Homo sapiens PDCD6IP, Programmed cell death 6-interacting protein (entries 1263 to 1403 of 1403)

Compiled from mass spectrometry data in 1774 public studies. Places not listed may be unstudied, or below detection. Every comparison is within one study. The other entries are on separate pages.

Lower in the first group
  sorted CD14++CD16- classical blood monocytes of adults | ARDS vs healthy control | 2-fold (n=4)
  human bone marrow-derived mesenchymal stromal cells expanded in culture | adipogenic differentiation (14 days) vs undifferentiated | 1.7-fold (n=5)
  human bone marrow reticulocytes vs human circulating reticulocytes isolated from peripheral blood | bone marrow (immature) reticulocytes vs circulating reticulocytes | 1.7-fold (n=4)
  brain microvessels isolated from post-mortem human cortex | development group (neonates and infants) vs children and adults | 2.2-fold (n=10)
  10-week cortical organoids differentiated from human induced pluripotent stem cells vs human induced pluripotent stem cells (UCLiOO017-A-1 line) | cortical organoids (BrainPhys medium) vs undifferentiated iPSCs | 1.6-fold (n=3)
  human neocortex-derived neuroepithelial stem cell cultures | 30 days of differentiation vs undifferentiated stem cells | 1.7-fold (n=3)
  human neocortex-derived neuroepithelial stem cell cultures | 60 days of differentiation vs undifferentiated stem cells | 1.6-fold (n=3)
  human iPSC-derived cells carrying doxycycline-inducible NGN2, cultured feeder-free | day 14 of neuronal induction vs undifferentiated iPSCs | 1.7-fold (n=3)
  human induced pluripotent stem cells 201B7 vs human dermal fibroblasts HDF1388 in culture | iPSC 201B7 vs parental dermal fibroblasts | 3.1-fold (n=3)
  small extracellular vesicles from the supernatant of human iPSC-derived astrocytes | TNFα and IL-1β stimulation (14 days) vs unstimulated | 1.6-fold (n=5)
  human Ff-I01 iPSCs differentiated into hepatocyte-like cells in 2D culture | day 7 of differentiation vs day 0 iPSCs | 2-fold (n=3)
  human Ff-I01 iPSCs differentiated into hepatocyte-like cells in 2D culture | day 9 of differentiation vs day 0 iPSCs | 1.7-fold (n=3)
  human Ff-I01 iPSCs differentiated into hepatocyte-like cells in 2D culture | day 11 of differentiation vs day 0 iPSCs | 2.1-fold (n=3)
  human Ff-I01 iPSCs differentiated into hepatocyte-like cells in 2D culture | day 13 of differentiation vs day 0 iPSCs | 1.8-fold (n=3)
  human Ff-I01 iPSCs differentiated into hepatocyte-like cells in 2D culture | day 17 of differentiation vs day 0 iPSCs | 2.9-fold (n=2)
  human MDA-MB-231 breast cancer cells | NEDD4 siRNA knockdown vs control siRNA | 1.4-fold (n=3)
  WHO grade I meningioma tumour tissue from patients | formalin-fixed paraffin-embedded vs fresh frozen preservation | 2-fold (n=8)
  extracellular vesicles secreted by human MOLM-14 acute myeloid leukemia cells | 100 nM crenolanib vs DMSO control | 1.5-fold (n=3)
  extracellular vesicles secreted by human MOLM-14 acute myeloid leukemia cells | 10 nM crenolanib plus 50 nM HPI-1 vs DMSO control | 1.5-fold (n=3)
  neural progenitor cells differentiated from human induced pluripotent stem cells vs human induced pluripotent stem cells | neural progenitor cells vs pluripotent stem cells | 2.2-fold (n=6)
  conditioned medium of human pancreatic stellate cells | crenolanib vs PDGFB | 2.2-fold (n=3)
  human PaTu-8902 pancreatic cancer cells | 5 uM brequinar (24 h) vs DMSO | 1.3-fold (n=3)
  human PaTu-8902 pancreatic cancer cells | 500 nM brequinar (7 days) vs DMSO | 1.3-fold (n=3)
  human ReNcell neural stem cells differentiated into neurons | day 8 vs day 0 of neuronal induction, 2D culture | 1.5-fold (n=2)
  stimulated whole saliva pooled from healthy adult volunteers | 0.45 um filtration vs non-processed | 25-fold (n=3)
  stimulated whole saliva pooled from healthy adult volunteers | pasteurization (65 C, 30 min) vs non-processed | 18-fold (n=3)
  human SW620 colorectal cancer cells | oxaliplatin vs untreated, both with scramble siRNA | 2-fold (n=3)
  human SW620 colorectal cancer cells | oxaliplatin vs untreated, both with OGT knockdown | 2.1-fold (n=3)
  urine of adult people | CKD stage 5 vs healthy controls | 22-fold (n=6)
  urine of adult people | CKD stage 5 vs CKD stage 1 | 13-fold (n=9)
  urine of people in living kidney transplantation | recipients 4 weeks after transplantation vs donors before transplantation | 2.4-fold (n=23)
  urine of people in living kidney transplantation | recipients 1 year after transplantation vs donors before transplantation | 2.2-fold (n=4)
  decalcified lumbar vertebral cancellous bone from human cadavers | osteoblastic vs osteolytic prostate cancer bone metastasis | 1.3-fold (n=14)
  human WERI-RB1 retinoblastoma cells | etoposide-resistant WERI-ETOR vs parental WERI-RB1 | 1.5-fold (n=5)

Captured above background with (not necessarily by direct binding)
  anti-FLAG pull-downs from human 293GP cells | FLAG-RSK3 pull-down vs empty FLAG vector pull-down | quantified only in FLAG-RSK3 (n=3)
  streptavidin pull-downs of biotinylated proteins from CD9-knockout human A549 lung epithelial cells | CD9-TurboID vs cytosolic TurboID, 30 min biotin | 2.4-fold (n=3)
  streptavidin pull-downs of biotinylated proteins from CD9-knockout human A549 lung epithelial cells | CD9-TurboID vs cytosolic TurboID, 60 min biotin | 5.6-fold (n=3)
  neutravidin pull-downs of biotinylated proteins from human adipocytes differentiated in culture from adipose-derived progenitor cells | PLIN1-APEX2 labeling vs negative control without H2O2, both with forskolin | quantified only in PLIN1 Fsk (n=3)
  extracellular vesicles from primary human adipose-derived stem/stromal cells cultured in serum-free medium vs conditioned medium of primary human adipose-derived stem/stromal cells cultured in serum-free medium | extracellular vesicles vs conditioned medium | quantified only in ASC vesicles (n=3)
  anti-FLAG pull-downs from human BT-16 atypical teratoid rhabdoid tumor cells | 3xFLAG-AMBRA1 pull-down vs 3xFLAG alone | 2.7-fold (n=5)
  streptavidin pull-downs of biotinylated proteins from human cells expressing APEX constructs | APEX-KCNK3 pull-down vs YFP or empty-vector control | 4.4-fold (n=3)
  GFP pull-downs from human cultured epithelial cells | TXNDC15-GFP pull-down vs control IP | 2.2-fold (n=2)
  BioID streptavidin pull-downs of BirA*-GR from human Flp-In T-REx 293 cells vs streptavidin pull-downs of BirA* control from human Flp-In T-REx 293 cells | BirA*-GR pull-down vs BirA* alone, both vehicle-treated | 3.3-fold (n=2)
  anti-HA pull-downs from human foreskin fibroblasts infected with Toxoplasma gondii | GRA35-HA pull-down vs untagged control pull-down | 15-fold (n=4)
  anti-HA pull-downs from human glioblastoma cells | CD47 pull-down vs control vector | 3.5-fold (n=3)
  streptavidin pull-downs from human HCT116 cells | RPN11-biotin pull-down vs untagged wild-type control, not crosslinked | 13-fold (n=2)
  streptavidin pull-downs of biotinylated proteins from human HEK293 cells | APEX2-CFTR WT pull-down vs non-transfected cells | 3.7-fold (n=3)
  streptavidin pull-downs of probe-labeled proteins from HEK293 cell lysate | 10 µM P2:9 probe vs DMSO without probe | 2.7-fold (n=4, technical repeats)
  streptavidin pull-downs of probe-labeled proteins from HEK293 cell lysate | 10 µM P4:30 probe vs DMSO without probe | 7.7-fold (n=4, technical repeats)
  streptavidin pull-downs of APEX-ABCC4 proximity labeling in ABCC4-knockout HEK293 cells | APEX-ABCC4 vs knockout cells without APEX construct, DMSO-treated | quantified only in ABCC4 DMSO (n=2)
  immunoprecipitates from RIPK2-knockout human HEK293T cells transfected with RIPK2 constructs | anti-FLAG pull-down of 3xFLAG-RIPK2 vs IgG control pull-down | 6-fold (n=4)
  immunoprecipitates from RIPK2-knockout human HEK293T cells transfected with RIPK2 constructs | anti-FLAG pull-down of cytoplasmic (NES) 3xFLAG-RIPK2 vs IgG control pull-down | 7.1-fold (n=4)
  human 293T cells expressing APEX2 alone or APEX2-tagged ER exit site components | APEX2-SEC12 vs APEX2 alone, in parental cells | 2.5-fold (n=4)
  human 293T cells expressing APEX2 alone or APEX2-tagged ER exit site components | APEX2-SEC13 vs APEX2 alone, in parental cells | 2.6-fold (n=4)
  human 293T cells expressing APEX2 alone or APEX2-tagged ER exit site components | APEX2-SEC23B vs APEX2 alone, in parental cells | 3.2-fold (n=4)
  human 293T cells expressing APEX2 alone or APEX2-tagged ER exit site components | APEX2-SEC24A vs APEX2 alone, in parental cells | 2.2-fold (n=4); this study has 7 more such comparisons
  pull-downs of SFB-tagged proteins from human HEK293T cells | SFB-FAM134B pull-down vs SFB-empty pull-down, both with non-targeting siRNA | 2.1-fold (n=3)
  anti-HA pull-downs from human HEK293T cells | HA-NS1 (F103/M106, G184) pull-down vs untransfected control | 3.5-fold (n=4)
  anti-HA pull-downs from human HEK293T AIFM1 knockout cells | AIFM1-HA pull-down vs mock | quantified only in AIFM1-HA (n=4)
  anti-FLAG/STREP affinity purifications from human HEK293T cells | FLAG-STREP-Elongin-C/MYC-Elongin-B pull-down vs FLAG-STREP empty vector pull-down | 4.9-fold (n=3)
  anti-FLAG pull-downs from mitochondria of human HEK293T cells | TOMM22-FLAG pull-down vs empty vector pull-down | 2.6-fold (n=4)
  anti-FLAG pull-downs from human HEK293T cells expressing dCas9 and a CXCR4-targeting gRNA | MCP-BEL1-VP16x2 pull-down vs unfused MCP pull-down | quantified only in BEL1-VP16x2 (n=4)
  anti-FLAG pull-downs from human HEK293T cells expressing dCas9 and a CXCR4-targeting gRNA | MCP-VP16x2-BEL1 pull-down vs unfused MCP pull-down | quantified only in VP16x2-BEL1 (n=4)
  anti-FLAG pull-downs from human HEK293T cells expressing dCas9 and a CXCR4-targeting gRNA | MCP-VIRF2-ICP4-11-MLLx3 pull-down vs unfused MCP pull-down | quantified only in VIRF2-ICP4-MLLx3 (n=4)
  normal tumor-adjacent lung tissue of non-small cell lung cancer patients | probe-labelled vs no-probe control, in normal tumor-adjacent tissue | 2.1-fold (n=10)
  streptavidin BioID pull-downs from human LX-2 hepatic stellate cells | BirA-TAZ pull-down vs BirA empty | quantified only in BirA-TAZ (n=3)
  anti-galectin-9 immunoprecipitates from human monocyte-derived dendritic cells vs anti-IgG isotype control immunoprecipitates from human monocyte-derived dendritic cells | galectin-9 IP vs isotype IgG IP | 5.8-fold (n=3)
  streptavidin pull-downs of biotinylated proteins from human MRC-5/hTERT lung fibroblasts expressing TurboID fusions | STAT1-TurboID vs TurboID-GFP, no IFN-α2 | 3.5-fold (n=3)
  streptavidin pull-downs of biotinylated proteins from human MRC-5/hTERT lung fibroblasts expressing TurboID fusions | STAT1-TurboID vs TurboID-GFP, both with IFN-α2 for 20 min | 3-fold (n=3)
  streptavidin pull-downs of biotinylated proteins from human MRC-5/hTERT lung fibroblasts expressing TurboID fusions | STAT1-TurboID vs TurboID-GFP, both with IFN-α2 for 120 min | 2.9-fold (n=3)
  affinity purifications from human OVCAR5 cells | PPP4R3A-Venus vs Venus alone, V5 control cells, untreated | quantified only in V5 R3A (n=3)
  anti-GFP pull-downs from human U2OS cells | GFP-FAM134B pull-down vs GFP alone | 2-fold (n=3)
  APEX2-FLAG-LC3B proximity-labeling pull-downs of autophagosome-enriched fractions from human U2OS cells | APEX2 biotinylation with H2O2 vs no H2O2 control, both DMSO | 5.5-fold (n=4)

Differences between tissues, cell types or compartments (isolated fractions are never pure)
  Homo sapiens | embryonal carcinoma cells vs foreskin fibroblasts | 1.5-fold lower (n=3)
  Homo sapiens A549 cells | late vs early endosomes, infected without amphotericin B | 2.8-fold higher (n=3)
  Homo sapiens extracellular vesicles | adipocyte-fraction EVs vs stromal vascular fraction EVs | 4-fold lower (n=11)
  guanidine-HCl extracts of thoracic aortic aneurysm tissue from patients | anion exchange early peak vs protein extract | 2.4-fold lower (n=3)
  Homo sapiens ascites | EV-rich SEC fraction vs bulk protein SEC fraction | 20-fold higher (n=12)
  Homo sapiens blood plasma | extracellular vesicles vs neat plasma | 7.1-fold higher (n=2, technical repeats)
  extracellular vesicles isolated by density gradient from postmortem brain tissue of individuals with Alzheimer's disease | density fraction 4 (endo-lysosomal-enriched EVs) vs fraction 1 (plasma membrane-enriched EVs) | 1.7-fold higher (n=8)
  Homo sapiens | cancer-associated fibroblasts vs cancer cell lines | 1.5-fold higher (n=3)
  Homo sapiens cardiac progenitor cells extracellular vesicles | P1 subpopulation vs unfractionated bulk sEVs | 1.9-fold lower (n=4)
  Homo sapiens cardiac progenitor cells extracellular vesicles | P2 subpopulation vs unfractionated bulk sEVs | 3.4-fold higher (n=4)
  small extracellular vesicles from human cardiac progenitor cell cultures, SEC-separated | P1 vs P2 subpopulation | 5.8-fold lower (n=4)
  small extracellular vesicles from human cardiac progenitor cell cultures, SEC-separated | P3 vs P2 subpopulation | 5.3-fold lower (n=4)
  Homo sapiens CD4+ T cells | nucleus vs cytosol, resting cells | 3.6-fold lower (n=3)
  Homo sapiens CD4+ T cells | membrane/organelle fraction vs cytosol, resting cells | 3.6-fold lower (n=3)
  cortical brain tissue of healthy adult humans | isolated cerebral vessels vs bulk cortical tissue | 2.2-fold lower (n=4)
  Homo sapiens cultured cells | nucleus vs cytoplasm in mock-infected cells | 3.7-fold lower (n=4)
  conditioned medium of human DiFi colorectal cancer cells | exomeres vs extracellular vesicle pellet, 2D culture | 2.6-fold lower (n=3)
  conditioned medium of human DiFi colorectal cancer cells | supermeres vs extracellular vesicle pellet, 2D culture | 3-fold lower (n=3)
  conditioned medium of human DiFi colorectal cancer cells | supermeres vs extracellular vesicle pellet, 3D culture | 3-fold lower (n=3)
  conditioned medium of human DiFi colorectal cancer cells grown in a 3D hollow-fiber bioreactor | non-vesicular fraction vs small EVs | quantified only in Small EVs (n=4)
  Homo sapiens | embryonic stem cells vs foreskin fibroblasts | 1.7-fold lower (n=3)
  Homo sapiens | fibroblasts vs iPSCs | 1.6-fold higher (n=3)
  Homo sapiens | foreskin fibroblasts vs H9 embryonic stem cells | 1.6-fold higher (n=3)
  Homo sapiens | foreskin fibroblasts vs HS980 embryonic stem cells | 1.9-fold higher (n=3)
  Homo sapiens foreskin fibroblasts | nuclear vs cytoplasmic fraction, mock-infected | 3.2-fold lower (n=3)
  Homo sapiens HEK293F cells | nuclear fraction vs cytoplasmic fraction | 4.4-fold lower (n=4)
  Homo sapiens | hepatic stellate cells vs hepatocytes | 1.8-fold higher (n=3)
  Homo sapiens | HUVECs vs iPSCs | 2.8-fold higher (n=3)
  Homo sapiens iPSC-derived cortical neurons | neurites vs somata, wild-type ZNF804A | 1.7-fold higher (n=5)
  extracellular vesicles from conditioned medium of human Jurkat cells | 100,000 g pellet vs 10,000 g pellet | 2.7-fold higher (n=3)
  Homo sapiens | liver sinusoidal endothelial cells vs hepatocytes | 1.5-fold higher (n=3)
  extracellular vesicles from human MDA-MB-231 breast cancer cells | MoVes vs small EVs | 6.2-fold lower (n=3)
  Homo sapiens extracellular vesicles | MDA-MB-453 exosomes vs MCF7 exosomes | 2-fold lower (n=4)
  serum-free conditioned medium of human MRC5 lung fibroblasts | extracellular vesicle fraction vs soluble factor fraction | 9-fold higher (n=5)
  human neural stem cells | nucleus vs whole cell input | 1.8-fold lower (n=4)
  human neural stem cells | nucleus vs cytosol | 1.8-fold lower (n=4)
  Homo sapiens | hSYN1::dTomato+ neurons vs SOX2::EGFP+ progenitors at day 40 | 1.3-fold lower (n=3)
  Homo sapiens | hSYN1::dTomato+ neurons vs SOX2::EGFP+ progenitors at day 60 | 1.3-fold lower (n=3)
  Homo sapiens | PC3 vs 22RV1 cells, both vehicle controls in full medium | 3.2-fold higher (n=2)
  Homo sapiens cell surface | RS4;11 B-ALL cells vs EBV B lymphoblastoid cells | 2.1-fold higher (n=3)
  Homo sapiens | SCC-25 cells vs HSC-6 cells | 2.7-fold lower (n=3)
  human SW480 colorectal cancer cells | small extracellular vesicles vs cell lysate | 6.8-fold higher (n=3)
  human SW480 colorectal cancer cells | large extracellular vesicles vs cell lysate | 4.6-fold higher (n=3)
  human SW480 colorectal cancer cells | small membrane-bound remnants vs cell lysate | 2-fold higher (n=3)
  human SW620 colorectal cancer cells | small extracellular vesicles vs cell lysate | 5-fold higher (n=3)
  Homo sapiens trophectoderm stem cells | extruded nanovesicles vs whole cell lysate | 5.8-fold lower (n=5)
  Homo sapiens trophectoderm stem cells | extracellular vesicles vs whole cell lysate | 1.8-fold higher (n=6)

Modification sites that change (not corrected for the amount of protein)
  K234 acetylation (Q8WUM4): human HAP1 cells | HDAC3 knockout with catalytically inactive HDAC3 vs wild type | 1.5-fold lower (n=3)
  K312 acetylation (Q8WUM4): human HAP1 cells | HDAC3 knockout with catalytically inactive HDAC3 vs wild type | 1.7-fold lower (n=3)
  K350 acetylation (Q8WUM4): human HAP1 cells | HDAC3 knockout with catalytically inactive HDAC3 vs wild type | 1.6-fold lower (n=3)
  K60 acetylation (Q8WUM4): human HAP1 cells | HDAC3 knockout with catalytically inactive HDAC3 vs wild type | 1.4-fold lower (n=3)
  K627 acetylation (Q8WUM4): human HAP1 cells | HDAC3 knockout with catalytically inactive HDAC3 vs wild type | 1.4-fold lower (n=3)
  K638 ubiquitination (GlyGly-Lys) (Q8WUM4): human A549-ACE2 cells | SARS-CoV-2 infection (24 h) vs mock | 2.4-fold higher (n=4)
  K638 acetylation (Q8WUM4): human HAP1 cells | HDAC3 knockout with catalytically inactive HDAC3 vs wild type | 1.4-fold lower (n=3)
  K638 ubiquitylation (GlyGly on lysine) (Q8WUM4): left atrial appendage tissue of patients undergoing cardiac valve surgery | atrial fibrillation vs sinus rhythm | 1.7-fold higher (n=3)
  K638 ubiquitination (diGly remnant on lysine) (Q8WUM4): human SH-SY5Y cells | CCNF knockout vs wild type | 1.8-fold higher (n=4)
  K640 ubiquitination (GlyGly-Lys) (Q8WUM4): human A549-ACE2 cells | SARS-CoV-2 infection (24 h) vs mock | 2.2-fold higher (n=4)
  S103 phosphorylation (Q8WUM4): human HepG2 cells | 10% serum (10 min) vs untreated | 2.9-fold higher (n=4)
  S108 phosphorylation (Q8WUM4): human BL-2 Burkitt lymphoma cells | 30 min anti-IgM stimulation vs unstimulated, both with DMSO solvent | 4.9-fold higher (n=2)
  S454 phosphorylation (Q8WUM4): human SW-480 colorectal adenocarcinoma cells | LB-100 (4 µM, 12 h) vs untreated | 3.4-fold higher (n=4)
  S712 phosphorylation (Q8WUM4): human Jurkat T cells | activation for 18 h vs unstimulated | 2-fold higher (n=3)
  S730 phosphorylation (Q8WUM4): human U251 glioblastoma cells | 10 µM ALGERNON (72 h) vs untreated | 1.9-fold higher (n=4)
  T738 phosphorylation (Q8WUM4): human 59M ovarian cancer cells | CT45 siRNA vs control siRNA, carboplatin | 2.5-fold higher (n=4)
  T738 phosphorylation (Q8WUM4): human SW-480 colorectal adenocarcinoma cells | LB-100 (4 µM, 12 h) vs untreated | quantified only in LB-100 (n=4)
  T741 phosphorylation (Q8WUM4): human 59M ovarian cancer cells | CT45 siRNA vs control siRNA, carboplatin | 3-fold higher (n=4)
  Y319 tyrosine phosphorylation (Q8WUM4): human TMD8 B-cell lymphoma cells | CSK inhibitor (15 min) vs DMSO | 1.7-fold lower (n=3)
  Y319 phosphotyrosine (Q8WUM4): orthotopic xenograft tumours of human HPAF-II pancreatic cancer cells in NSG mice | ETC-159 (56 h) vs vehicle | 2-fold higher (n=5)
  Y727 phosphorylation (Q8WUM4): human SU-DHL-4 cells | additional 10% serum (10 min) vs untreated | 6-fold lower (n=4)